== mmf1 (Protein mmf1, mitochondrial) in Schizosaccharomyces pombe [O43003] ==

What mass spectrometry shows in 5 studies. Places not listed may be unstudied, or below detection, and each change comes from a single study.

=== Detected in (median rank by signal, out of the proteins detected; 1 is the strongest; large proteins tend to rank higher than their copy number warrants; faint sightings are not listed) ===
cultured cells: #190 of 1800 (4 studies, 89 to 460)

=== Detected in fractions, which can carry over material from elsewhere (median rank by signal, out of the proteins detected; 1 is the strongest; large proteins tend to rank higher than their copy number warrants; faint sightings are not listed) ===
cultured cells, culture medium: #84 of 2800 (1 study)

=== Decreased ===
fission yeast p41-nmt1:slp1 cells grown in EMM; thiamine (6 h, slp1 repression) vs 0 h: 2.3-fold (n=4)